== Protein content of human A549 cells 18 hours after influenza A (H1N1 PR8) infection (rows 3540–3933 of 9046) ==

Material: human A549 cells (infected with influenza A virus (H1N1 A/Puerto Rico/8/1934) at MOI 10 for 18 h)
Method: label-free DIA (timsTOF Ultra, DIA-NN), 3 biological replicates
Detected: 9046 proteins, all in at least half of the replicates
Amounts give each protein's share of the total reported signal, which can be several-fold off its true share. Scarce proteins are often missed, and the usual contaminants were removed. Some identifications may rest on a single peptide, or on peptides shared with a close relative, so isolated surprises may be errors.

RNA-binding motif, single-stranded-interacting protein 2 (RBMS2): 34 ppm; CREB-binding protein (CREBBP): 34 ppm; Fermitin family homolog 1 (FERMT1): 34 ppm; Electrogenic aspartate/glutamate antiporter SLC25A12, mitochondrial (SLC25A12): 34 ppm; Inositol 1,4,5-trisphosphate-gated calcium channel ITPR3 (ITPR3): 34 ppm; Serine/threonine-protein kinase MARK2 (MARK2): 34 ppm; Integrin-linked kinase-associated serine/threonine phosphatase 2C (ILKAP): 34 ppm; Arylsulfatase L (ARSL): 34 ppm; UPF0235 protein C15orf40 (C15orf40): 34 ppm; Beta-1,4-galactosyltransferase 1 (B4GALT1): 34 ppm; Trinucleotide repeat-containing gene 6B protein (TNRC6B): 34 ppm; Polyhomeotic-like protein 2 (PHC2): 34 ppm; WD repeat and FYVE domain-containing protein 1 (WDFY1): 33 ppm; Structural maintenance of chromosomes protein 5 (SMC5): 33 ppm; Metastasis-associated protein MTA1 (MTA1): 33 ppm; Echinoderm microtubule-associated protein-like 5 (EML5): 33 ppm; Transcription initiation factor TFIID subunit 7 (TAF7): 33 ppm; Gem-associated protein 6 (GEMIN6): 33 ppm; FK506-binding protein 15 (FKBP15): 33 ppm; Phosphatidate phosphatase LPIN1 (LPIN1): 33 ppm; Thioredoxin domain-containing protein 9 (TXNDC9): 33 ppm; Autophagy protein 5 (ATG5): 33 ppm; Derlin-1 (DERL1): 33 ppm; Ubiquitin carboxyl-terminal hydrolase 25 (USP25): 33 ppm; Bromodomain-containing protein 3 (BRD3): 33 ppm.
Translation machinery-associated protein 7 (TMA7): 33 ppm; Alpha-1,2-mannosyltransferase ALG9 (ALG9): 33 ppm; Exocyst complex component 2 (EXOC2): 33 ppm; Heat shock 70 kDa protein 12A (HSPA12A): 33 ppm; FAST kinase domain-containing protein 2, mitochondrial (FASTKD2): 33 ppm; Glutamine amidotransferase-like class 1 domain-containing protein 1 (GATD1): 33 ppm; Fructosamine-3-kinase (FN3K): 33 ppm; Mitochondrial import receptor subunit TOM22 homolog (TOMM22): 33 ppm; Focadhesin (FOCAD): 33 ppm; Mitochondrial import inner membrane translocase subunit Tim21 (TIMM21): 33 ppm; Rab11 family-interacting protein 1 (RAB11FIP1): 33 ppm; Biogenesis of lysosome-related organelles complex 1 subunit 4 (BLOC1S4): 33 ppm; Poly(A) RNA polymerase, mitochondrial (MTPAP): 33 ppm; Coiled-coil domain-containing protein 43 (CCDC43): 33 ppm; Ribosyldihydronicotinamide dehydrogenase [quinone] (NQO2): 33 ppm; Golgin subfamily A member 5 (GOLGA5): 33 ppm; Translation machinery-associated protein 16 (TMA16): 33 ppm; Leucine--tRNA ligase, mitochondrial (LARS2): 33 ppm; Afadin (AFDN): 33 ppm; LLGL scribble cell polarity complex component 2 (LLGL2): 33 ppm; Cytospin-B (SPECC1): 33 ppm; Serine/threonine-protein kinase Nek7 (NEK7): 33 ppm; RNA-binding protein 34 (RBM34): 33 ppm; Alanyl-tRNA editing protein Aarsd1 (AARSD1): 33 ppm; Spindlin-1 (SPIN1): 33 ppm.
Transcription factor JunD (JUND): 33 ppm; Gasdermin-D (GSDMD): 33 ppm; Zinc finger protein 787 (ZNF787): 33 ppm; AP-1 complex subunit sigma-1A (AP1S1): 33 ppm; DnaJ homolog subfamily C member 5 (DNAJC5): 33 ppm; Zinc finger CCHC domain-containing protein 8 (ZCCHC8): 33 ppm; Receptor expression-enhancing protein 3 (REEP3): 33 ppm; NADH dehydrogenase [ubiquinone] 1 subunit C1, mitochondrial (NDUFC1): 33 ppm; Protein max (MAX): 33 ppm; Mitotic deacetylase-associated SANT domain protein (MIDEAS): 33 ppm; GRIP and coiled-coil domain-containing protein 1 (GCC1): 33 ppm; Ataxin-3 (ATXN3): 33 ppm; Gephyrin (GPHN): 33 ppm; Probable ATP-dependent RNA helicase DDX20 (DDX20): 33 ppm; Phosphatidylinositol 5-phosphate 4-kinase type-2 alpha (PIP4K2A): 33 ppm; Signal-induced proliferation-associated 1-like protein 1 (SIPA1L1): 33 ppm; Protein FAM91A1 (FAM91A1): 33 ppm; Serine/threonine-protein kinase N2 (PKN2): 33 ppm; Lysophospholipid acyltransferase LPCAT4 (LPCAT4): 33 ppm; Syntaxin-2 (STX2): 33 ppm; Alpha-mannosidase 2 (MAN2A1): 33 ppm; Regulator of nonsense transcripts 3B (UPF3B): 33 ppm; tRNA (32-2'-O)-methyltransferase regulator THADA (THADA): 33 ppm; Pyrroline-5-carboxylate reductase 2 (PYCR2): 33 ppm; Argininosuccinate lyase (ASL): 33 ppm.
Adenosylhomocysteinase 3 (AHCYL2): 33 ppm; Zinc finger protein 823 (ZNF823): 33 ppm; Dedicator of cytokinesis protein 7 (DOCK7): 32 ppm; 1-acyl-sn-glycerol-3-phosphate acyltransferase epsilon (AGPAT5): 32 ppm; Ubiquitin-like protein ATG12 (ATG12): 32 ppm; Ras GTPase-activating protein 1 (RASA1): 32 ppm; Disks large homolog 5 (DLG5): 32 ppm; Microtubule cross-linking factor 1 (MTCL1): 32 ppm; Glutathione S-transferase C-terminal domain-containing protein (GSTCD): 32 ppm; Transcriptional repressor p66-beta (GATAD2B): 32 ppm; Basal cell adhesion molecule (BCAM): 32 ppm; GPN-loop GTPase 2 (GPN2): 32 ppm; Rap1 GTPase-activating protein 1 (RAP1GAP): 32 ppm; Protein tyrosine phosphatase type IVA 2 (PTP4A2): 32 ppm; Kinesin-like protein KIF11 (KIF11): 32 ppm; Torsin-1B (TOR1B): 32 ppm; SURP and G-patch domain-containing protein 2 (SUGP2): 32 ppm; Intraflagellar transport protein 74 homolog (IFT74): 32 ppm; ATP synthase F(0) complex subunit f, mitochondrial (ATP5MF): 32 ppm; Alpha-1,6-mannosyl-glycoprotein 2-beta-N-acetylglucosaminyltransferase (MGAT2): 32 ppm; Rab-like protein 6 (RABL6): 32 ppm; Electron transfer flavoprotein-ubiquinone oxidoreductase, mitochondrial (ETFDH): 32 ppm; Nucleolar GTP-binding protein 2 (GNL2): 32 ppm; Importin-11 (IPO11): 32 ppm; Arf-GAP with SH3 domain, ANK repeat and PH domain-containing protein 1 (ASAP1): 32 ppm.
Large ribosomal subunit protein mL63 (MRPL57): 32 ppm; Guanylate-binding protein 2 (GBP2): 32 ppm; RNA-binding motif, single-stranded-interacting protein 1 (RBMS1): 32 ppm; Transmembrane protein 209 (TMEM209): 32 ppm; DNA polymerase epsilon catalytic subunit A (POLE): 32 ppm; RB1-inducible coiled-coil protein 1 (RB1CC1): 32 ppm; MORF4 family-associated protein 1 (MRFAP1): 32 ppm; Polycomb protein EED (EED): 32 ppm; Zinc finger CCCH domain-containing protein 14 (ZC3H14): 32 ppm; Calpain-7 (CAPN7): 32 ppm; 3-ketodihydrosphingosine reductase (KDSR): 32 ppm; Malonate--CoA ligase ACSF3, mitochondrial (ACSF3): 32 ppm; Alpha-2-macroglobulin receptor-associated protein (LRPAP1): 32 ppm; Deubiquitinase OTUD6B (OTUD6B): 32 ppm; Threonine--tRNA ligase, mitochondrial (TARS2): 32 ppm; Antigen peptide transporter 2 (TAP2): 32 ppm; Formin-binding protein 1-like (FNBP1L): 32 ppm; tRNA (guanine-N(7)-)-methyltransferase (METTL1): 32 ppm; CDKN2AIP N-terminal-like protein (CDKN2AIPNL): 32 ppm; Acyl-coenzyme A synthetase ACSM3, mitochondrial (ACSM3): 32 ppm; Amine oxidase [flavin-containing] A (MAOA): 32 ppm; Inositol-tetrakisphosphate 1-kinase (ITPK1): 32 ppm; Nesprin-2 (SYNE2): 32 ppm; Protein SCO2 homolog, mitochondrial (SCO2): 32 ppm; Dedicator of cytokinesis protein 10 (DOCK10): 32 ppm.
Geranylgeranyl transferase type-2 subunit alpha (RABGGTA): 32 ppm; WD repeat-containing protein 11 (WDR11): 32 ppm; E3 SUMO-protein ligase CBX4 (CBX4): 32 ppm; Unconventional myosin-Va (MYO5A): 32 ppm; Ubiquinone biosynthesis protein COQ9, mitochondrial (COQ9): 32 ppm; Eukaryotic peptide chain release factor GTP-binding subunit ERF3B (GSPT2): 32 ppm; Transcription initiation factor TFIID subunit 5 (TAF5): 32 ppm; Zinc finger MYM-type protein 4 (ZMYM4): 32 ppm; Syndetin (VPS50): 32 ppm; Mucosa-associated lymphoid tissue lymphoma translocation protein 1 (MALT1): 32 ppm; Mixed lineage kinase domain-like protein (MLKL): 32 ppm; Nuclear protein AMMECR1 (AMMECR1): 32 ppm; Intersectin-2 (ITSN2): 32 ppm; COMM domain-containing protein 9 (COMMD9): 32 ppm; Aldehyde dehydrogenase family 3 member B1 (ALDH3B1): 32 ppm; NADH-ubiquinone oxidoreductase chain 3 (MT-ND3): 32 ppm; TATA-binding protein-associated factor 172 (BTAF1): 32 ppm; Cytochrome b (MT-CYB): 32 ppm; Ufm1-specific protease 2 (UFSP2): 32 ppm; 2'-5'-oligoadenylate synthase 2 (OAS2): 32 ppm; Gamma-adducin (ADD3): 32 ppm; Beta-glucuronidase (GUSB): 31 ppm; Zinc finger protein 64 (ZFP64): 31 ppm; SURP and G-patch domain-containing protein 1 (SUGP1): 31 ppm; Probable E3 ubiquitin-protein ligase HERC1 (HERC1): 31 ppm.
Sorting nexin-9 (SNX9): 31 ppm; Serine/threonine-protein phosphatase 2A 56 kDa regulatory subunit beta isoform (PPP2R5B): 31 ppm; Neurabin-1 (PPP1R9A): 31 ppm; Plakophilin-3 (PKP3): 31 ppm; Peptidyl-prolyl cis-trans isomerase-like 4 (PPIL4): 31 ppm; Protein CutA (CUTA): 31 ppm; Putative Polycomb group protein ASXL2 (ASXL2): 31 ppm; 52 kDa repressor of the inhibitor of the protein kinase (THAP12): 31 ppm; Splicing factor Cactin (CACTIN): 31 ppm; Chromobox protein homolog 8 (CBX8): 31 ppm; Cadherin-1 (CDH1): 31 ppm; Integrator complex subunit 1 (INTS1): 31 ppm; Transcription factor MafG (MAFG): 31 ppm; Diacylglycerol kinase alpha (DGKA): 31 ppm; Fanconi anemia group I protein (FANCI): 31 ppm; Mediator of RNA polymerase II transcription subunit 29 (MED29): 31 ppm; Branched-chain-amino-acid aminotransferase, cytosolic (BCAT1): 31 ppm; Nipped-B-like protein (NIPBL): 31 ppm; WD repeat-containing protein 70 (WDR70): 31 ppm; Mothers against decapentaplegic homolog 4 (SMAD4): 31 ppm; Sorting nexin-4 (SNX4): 31 ppm; Prolyl endopeptidase-like (PREPL): 31 ppm; Grancalcin (GCA): 31 ppm; COMM domain-containing protein 8 (COMMD8): 31 ppm; Elongator complex protein 3 (ELP3): 31 ppm.
Origin recognition complex subunit 2 (ORC2): 31 ppm; Anaphase-promoting complex subunit 4 (ANAPC4): 31 ppm; Solute carrier family 12 member 7 (SLC12A7): 31 ppm; Mitofusin-2 (MFN2): 31 ppm; Nucleoporin SEH1 (SEH1L): 31 ppm; Putative coiled-coil domain-containing protein 144B (CCDC144BP): 31 ppm, detected in 2 of 3; Nuclear transcription factor Y subunit gamma (NFYC): 31 ppm; Rab-like protein 3 (RABL3): 31 ppm; Proteasome subunit beta type-9 (PSMB9): 31 ppm; E3 ubiquitin-protein ligase ZNF598 (ZNF598): 31 ppm; Protein HGH1 homolog (HGH1): 31 ppm; Calcium/calmodulin-dependent protein kinase type 1D (CAMK1D): 31 ppm; Ubiquitin-conjugating enzyme E2 variant 3 (UEVLD): 31 ppm; Polymerase delta-interacting protein 3 (POLDIP3): 31 ppm; Protein XRP2 (RP2): 31 ppm; Wolframin (WFS1): 31 ppm; Neurocalcin-delta (NCALD): 31 ppm; Kinesin-like protein KIFC3 (KIFC3): 31 ppm; Very large A-kinase anchor protein (CRYBG3): 31 ppm; CCR4-NOT transcription complex subunit 10 (CNOT10): 31 ppm; E3 ubiquitin-protein ligase RBX1 (RBX1): 31 ppm; Haloacid dehalogenase-like hydrolase domain-containing protein 3 (HDHD3): 31 ppm; Secernin-2 (SCRN2): 31 ppm; Ubiquitin carboxyl-terminal hydrolase 47 (USP47): 31 ppm; Ecotropic viral integration site 5 protein homolog (EVI5): 31 ppm.
RanBP-type and C3HC4-type zinc finger-containing protein 1 (RBCK1): 31 ppm; Ubiquitin carboxyl-terminal hydrolase 34 (USP34): 31 ppm; Uncharacterized protein FLJ45252 (Q6ZSR9): 31 ppm; FAS-associated death domain protein (FADD): 31 ppm; Non-structural maintenance of chromosomes element 4 homolog A (NSMCE4A): 31 ppm; TBC1 domain family member 13 (TBC1D13): 31 ppm; N-alpha-acetyltransferase 30 (NAA30): 31 ppm; NAD-dependent protein deacetylase sirtuin-3, mitochondrial (SIRT3): 31 ppm; Splicing regulatory glutamine/lysine-rich protein 1 (SREK1): 31 ppm; Multiple coagulation factor deficiency protein 2 (MCFD2): 31 ppm; Sperm-associated antigen 5 (SPAG5): 31 ppm; Cytochrome c oxidase subunit 8A, mitochondrial (COX8A): 31 ppm, detected in 2 of 3; Retinoblastoma-binding protein 5 (RBBP5): 31 ppm; Transmembrane protein 192 (TMEM192): 31 ppm; Periplakin (PPL): 31 ppm; Carbonic anhydrase 2 (CA2): 31 ppm; FAD synthase (FLAD1): 31 ppm; mRNA decay activator protein ZFP36L1 (ZFP36L1): 31 ppm; WD repeat-containing protein 53 (WDR53): 30 ppm; Sorting nexin-17 (SNX17): 30 ppm; Dual specificity tyrosine-phosphorylation-regulated kinase 1A (DYRK1A): 30 ppm; Phosphoribosyl pyrophosphate synthase-associated protein 1 (PRPSAP1): 30 ppm; ATPase family AAA domain-containing protein 2 (ATAD2): 30 ppm; Ubiquitin-conjugating enzyme E2 C (UBE2C): 30 ppm; Zinc finger protein 574 (ZNF574): 30 ppm.
Dual E2 ubiquitin-conjugating enzyme/E3 ubiquitin-protein ligase BIRC6 (BIRC6): 30 ppm; Ribosomal protein S6 kinase alpha-5 (RPS6KA5): 30 ppm; 5'-3' exoribonuclease 1 (XRN1): 30 ppm; General transcription factor 3C polypeptide 1 (GTF3C1): 30 ppm; BAG family molecular chaperone regulator 5 (BAG5): 30 ppm; Dihydroxyacetone phosphate acyltransferase (GNPAT): 30 ppm; BRISC and BRCA1-A complex member 1 (BABAM1): 30 ppm; pre-mRNA 3' end processing protein WDR33 (WDR33): 30 ppm; Threonine synthase-like 1 (THNSL1): 30 ppm; 1-phosphatidylinositol 4,5-bisphosphate phosphodiesterase gamma-1 (PLCG1): 30 ppm; High mobility group nucleosome-binding domain-containing protein 5 (HMGN5): 30 ppm; Protein LTV1 homolog (LTV1): 30 ppm; Sickle tail protein homolog (KIAA1217): 30 ppm; Signal transducer and activator of transcription 2 (STAT2): 30 ppm; Vacuolar protein-sorting-associated protein 36 (VPS36): 30 ppm; Sorting nexin-30 (SNX30): 30 ppm; Protein Aster-A (GRAMD1A): 30 ppm; Protein KRI1 homolog (KRI1): 30 ppm; Protein kinase C and casein kinase substrate in neurons protein 3 (PACSIN3): 30 ppm; A-kinase anchor protein 8 (AKAP8): 30 ppm; Leucine zipper protein 1 (LUZP1): 30 ppm; Specifically androgen-regulated gene protein (SARG): 30 ppm; DNA polymerase epsilon subunit 4 (POLE4): 30 ppm; Ankyrin-3 (ANK3): 30 ppm; VPS35 endosomal protein-sorting factor-like (VPS35L): 30 ppm.
Bromodomain-containing protein 1 (BRD1): 30 ppm; CTD nuclear envelope phosphatase 1 (CTDNEP1): 30 ppm; Mitochondrial import inner membrane translocase subunit TIM14 (DNAJC19): 30 ppm; Trinucleotide repeat-containing gene 18 protein (TNRC18): 30 ppm; E3 ubiquitin-protein ligase ZNRF2 (ZNRF2): 30 ppm; PDZ domain-containing protein 11 (PDZD11): 30 ppm; RNA demethylase ALKBH5 (ALKBH5): 30 ppm; Uncharacterized protein CXorf38 (CXorf38): 30 ppm; Lysophosphatidylcholine acyltransferase 1 (LPCAT1): 30 ppm; Anaphase-promoting complex subunit 5 (ANAPC5): 30 ppm; Helicase MOV-10 (MOV10): 30 ppm; N(6)-adenosine-methyltransferase catalytic subunit METTL3 (METTL3): 30 ppm; ATP-dependent DNA helicase DDX31 (DDX31): 30 ppm; Rho GTPase-activating protein 35 (ARHGAP35): 30 ppm; Beta-arrestin-1 (ARRB1): 30 ppm; Glycerol-3-phosphate acyltransferase 4 (GPAT4): 30 ppm; Phosphatidylinositol-3,5-bisphosphate 3-phosphatase MTMR6 (MTMR6): 30 ppm; Coiled-coil domain-containing protein 50 (CCDC50): 30 ppm; Nucleolar protein 9 (NOP9): 30 ppm; Ankyrin repeat and SAM domain-containing protein 1A (ANKS1A): 30 ppm; L-2-hydroxyglutarate dehydrogenase, mitochondrial (L2HGDH): 30 ppm; Zinc finger protein 512 (ZNF512): 30 ppm; Msx2-interacting protein (SPEN): 30 ppm; Sorting nexin-14 (SNX14): 30 ppm; ADP-ribosylation factor-like protein 6-interacting protein 1 (ARL6IP1): 30 ppm.
Tubulin polymerization-promoting protein (TPPP): 30 ppm; Protein YIPF6 (YIPF6): 30 ppm; Protein FAM177A1 (FAM177A1): 30 ppm; V-type proton ATPase subunit S1 (ATP6AP1): 30 ppm; Trafficking protein particle complex subunit 1 (TRAPPC1): 30 ppm; Protein FAM83H (FAM83H): 30 ppm; Constitutive coactivator of PPAR-gamma-like protein 2 (FAM120C): 30 ppm; NudC domain-containing protein 3 (NUDCD3): 30 ppm; KN motif and ankyrin repeat domain-containing protein 2 (KANK2): 29 ppm; Triple functional domain protein (TRIO): 29 ppm; Serine/threonine-protein phosphatase 4 regulatory subunit 3B (PPP4R3B): 29 ppm; E3 SUMO-protein ligase NSE2 (NSMCE2): 29 ppm; Vesicle-associated membrane protein 8 (VAMP8): 29 ppm; Protein angel homolog 2 (ANGEL2): 29 ppm; Leucine carboxyl methyltransferase 1 (LCMT1): 29 ppm; Remodeling and spacing factor 1 (RSF1): 29 ppm; Probable ATP-dependent RNA helicase DDX10 (DDX10): 29 ppm; Zinc finger protein 346 (ZNF346): 29 ppm; Leukocyte receptor cluster member 8 (LENG8): 29 ppm; Dedicator of cytokinesis protein 6 (DOCK6): 29 ppm; eIF-2-alpha kinase GCN2 (EIF2AK4): 29 ppm; Homer protein homolog 3 (HOMER3): 29 ppm; G patch domain-containing protein 1 (GPATCH1): 29 ppm; AP-4 complex subunit mu-1 (AP4M1): 29 ppm; Metal transporter CNNM1 (CNNM1): 29 ppm.
7SK snRNA methylphosphate capping enzyme (MEPCE): 29 ppm; Dehydrogenase/reductase SDR family member 7B (DHRS7B): 29 ppm; Vezatin (VEZT): 29 ppm; Stromal cell-derived factor 2-like protein 1 (SDF2L1): 29 ppm; COMM domain-containing protein 7 (COMMD7): 29 ppm; IQ motif and SEC7 domain-containing protein 2 (IQSEC2): 29 ppm; Pseudouridylate synthase TRUB1 (TRUB1): 29 ppm; Origin recognition complex subunit 6 (ORC6): 29 ppm; Prostaglandin F2 receptor negative regulator (PTGFRN): 29 ppm; Methionine-R-sulfoxide reductase B2, mitochondrial (MSRB2): 29 ppm; E3 ubiquitin-protein ligase TRIM33 (TRIM33): 29 ppm; E3 ubiquitin-protein ligase KCMF1 (KCMF1): 29 ppm; Iron-responsive element-binding protein 2 (IREB2): 29 ppm; ADP-ribosylation factor-like protein 5B (ARL5B): 29 ppm; Influenza virus NS1A-binding protein (IVNS1ABP): 29 ppm; Nucleoporin p58/p45 (NUP58): 29 ppm; DNA replication complex GINS protein PSF3 (GINS3): 29 ppm; Integrator complex assembly factor BRAT1 (BRAT1): 29 ppm; Nonsense-mediated mRNA decay factor SMG9 (SMG9): 29 ppm; La-related protein 4B (LARP4B): 29 ppm; Nucleolar protein 14 (NOP14): 29 ppm; DmX-like protein 1 (DMXL1): 29 ppm; GPI ethanolamine phosphate transferase 3, catalytic subunit (PIGO): 29 ppm; Phenazine biosynthesis-like domain-containing protein (PBLD): 29 ppm; Alanine--tRNA ligase, mitochondrial (AARS2): 29 ppm.
Cap-specific mRNA (nucleoside-2'-O-)-methyltransferase 1 (CMTR1): 29 ppm; Voltage-dependent calcium channel subunit alpha-2/delta-1 (CACNA2D1): 29 ppm; Bifunctional epoxide hydrolase 2 (EPHX2): 29 ppm; Interferon regulatory factor 2-binding protein 1 (IRF2BP1): 29 ppm; Small ribosomal subunit protein mS33 (MRPS33): 29 ppm; Vesicle-trafficking protein SEC22a (SEC22A): 29 ppm; Peroxisomal trans-2-enoyl-CoA reductase (PECR): 29 ppm; DNA (cytosine-5)-methyltransferase 1 (DNMT1): 29 ppm; Deoxycytidine kinase (DCK): 29 ppm; WD repeat-containing protein 48 (WDR48): 29 ppm; Mediator of RNA polymerase II transcription subunit 12 (MED12): 29 ppm; Double-stranded RNA-binding protein Staufen homolog 2 (STAU2): 29 ppm; Protrudin (ZFYVE27): 29 ppm; Signal transducer and activator of transcription 6 (STAT6): 29 ppm; E3 ubiquitin-protein ligase TRIM22 (TRIM22): 29 ppm; Phosphoglycerate kinase 2 (PGK2): 29 ppm; Phospholipid-transporting ATPase IH (ATP11A): 29 ppm; Peroxisomal bifunctional enzyme (EHHADH): 29 ppm; PDZ and LIM domain protein 2 (PDLIM2): 29 ppm; DNA topoisomerase I, mitochondrial (TOP1MT): 29 ppm; Proline-, glutamic acid- and leucine-rich protein 1 (PELP1): 29 ppm; Cyclic AMP-dependent transcription factor ATF-1 (ATF1): 29 ppm; Transcription initiation factor TFIID subunit 9 (TAF9): 29 ppm; Phosphatidate cytidylyltransferase, mitochondrial (TAMM41): 29 ppm; Exocyst complex component 1 (EXOC1): 29 ppm.
Golgin subfamily A member 1 (GOLGA1): 29 ppm; Melanotransferrin (MELTF): 29 ppm; Zinc finger CCCH-type with G patch domain-containing protein (ZGPAT): 29 ppm; Patatin-like phospholipase domain-containing protein 2 (PNPLA2): 29 ppm; E3 ubiquitin-protein ligase MARCHF5 (MARCHF5): 29 ppm; Pre-mRNA-splicing factor ATP-dependent RNA helicase DHX16 (DHX16): 29 ppm; Exosome complex component RRP46 (EXOSC5): 29 ppm; SH2 domain-containing protein 4A (SH2D4A): 29 ppm; Plasminogen receptor (KT) (PLGRKT): 29 ppm; Cyclin-dependent kinase 6 (CDK6): 29 ppm; Ubiquilin-2 (UBQLN2): 29 ppm; N-alpha-acetyltransferase 16, NatA auxiliary subunit (NAA16): 29 ppm; Leucine-rich repeat-containing protein 7 (LRRC7): 29 ppm; Autophagy-related protein 16-1 (ATG16L1): 29 ppm; Centromere/kinetochore protein zw10 homolog (ZW10): 29 ppm; Methenyltetrahydrofolate synthase domain-containing protein (MTHFSD): 29 ppm; FH2 domain-containing protein 1 (FHDC1): 29 ppm; Pre-mRNA-splicing factor CWC22 homolog (CWC22): 29 ppm; Long-chain fatty acid transport protein 1 (SLC27A1): 29 ppm; Retinol dehydrogenase 11 (RDH11): 29 ppm; GPN-loop GTPase 1 (GPN1): 28 ppm; CXXC motif containing zinc binding protein (CZIB): 28 ppm; Vacuolar fusion protein MON1 homolog A (MON1A): 28 ppm; Diphthine methyl ester synthase (DPH5): 28 ppm; 3'-5' RNA helicase YTHDC2 (YTHDC2): 28 ppm.
Nuclear respiratory factor 1 (NRF1): 28 ppm; TRPM8 channel-associated factor 1 (TCAF1): 28 ppm; Ubiquitin-conjugating enzyme E2 R1 (CDC34): 28 ppm; Probable RNA-binding protein 19 (RBM19): 28 ppm; Serine/threonine-protein phosphatase 4 regulatory subunit 1 (PPP4R1): 28 ppm; Secretory carrier-associated membrane protein 3 (SCAMP3): 28 ppm; Lysosomal acid lipase/cholesteryl ester hydrolase (LIPA): 28 ppm; GATOR2 complex protein WDR24 (WDR24): 28 ppm; Ubiquinol-cytochrome-c reductase complex assembly factor 3 (UQCC3): 28 ppm; Tubulin epsilon chain (TUBE1): 28 ppm; Transgelin (TAGLN): 28 ppm; Small ribosomal subunit protein uS14m (MRPS14): 28 ppm; Caveolae-associated protein 3 (CAVIN3): 28 ppm; Protein Njmu-R1 (C17orf75): 28 ppm; Membrane-associated guanylate kinase, WW and PDZ domain-containing protein 3 (MAGI3): 28 ppm; Exocyst complex component 3 (EXOC3): 28 ppm; Transcription elongation factor A protein-like 4 (TCEAL4): 28 ppm; Chromodomain-helicase-DNA-binding protein 3 (CHD3): 28 ppm; Stearoyl-CoA desaturase (SCD): 28 ppm.